# BET1, Protein transport protein BET1 in Saccharomyces cerevisiae

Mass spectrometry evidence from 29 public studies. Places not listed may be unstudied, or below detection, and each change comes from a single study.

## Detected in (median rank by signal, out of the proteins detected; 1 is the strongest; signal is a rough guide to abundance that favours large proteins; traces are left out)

- cultured cells: no. 1900 of 3900 (24 studies, middle half 1500 to 2400)

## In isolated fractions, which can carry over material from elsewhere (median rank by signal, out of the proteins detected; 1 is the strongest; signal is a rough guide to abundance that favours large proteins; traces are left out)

- cultured cells, 24,000 g pellet: no. 870 of 3400 (1 study)
- cultured cells, nucleus: no. 960 of 3300 (1 study)
- cultured cells, 12,000 g pellet: no. 1100 of 3600 (1 study)

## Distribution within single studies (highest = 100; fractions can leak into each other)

- fractions of cultured cells: 100 kDa filter retentate 100, 30 kDa filter retentate 27, 50 kDa filter retentate 21
- fractions of cultured cells: 24,000 g pellet 100, 12,000 g pellet 88, 6,000 g pellet 83, 3,000 g pellet 77, down to 78,000 g pellet 50

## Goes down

- rpn4 deletion vs wild type, both untreated — wild-type Saccharomyces cerevisiae cells grown in SCD medium — 1.6× (n=4)
- nitrogen limitation (C/N 50) vs carbon limitation — Saccharomyces cerevisiae chemostat cultures at dilution rate 0.2 per hour — 1.4× (n=2)
- 42 °C for 60 min vs 25 °C, Hsf1-depleted Msn2/4-deleted cells — Saccharomyces cerevisiae cells — 2.5× (n=3)

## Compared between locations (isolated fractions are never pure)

- Elo3-isolated ER membranes vs whole cell lysate — Saccharomyces cerevisiae cells expressing Elo3 bait grown in SCD complete medium — 20× higher (n=3)
- Rtn1-isolated ER membranes vs whole cell lysate — Saccharomyces cerevisiae cells expressing Rtn1 bait grown in SCD complete medium — 19× higher (n=3)

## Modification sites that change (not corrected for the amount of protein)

- S56 phosphorylation (P22804): nitrogen starvation vs exponential growth, wild type — Saccharomyces cerevisiae wild-type cells grown in synthetic dextrose complete medium — 5.1× higher (n=6)